Title: Superoxide dismutase copper chaperone (CCS), Gallus gallus [A0A8V0X815]

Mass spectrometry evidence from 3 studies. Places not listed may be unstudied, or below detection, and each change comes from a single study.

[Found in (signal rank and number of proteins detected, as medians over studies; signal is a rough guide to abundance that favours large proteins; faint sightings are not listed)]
- liver; rank 2400 of 5300 (1 study)
- brain; rank 3500 of 6300 (1 study)
- DT40 cells; rank 2900 of 4100 (1 study)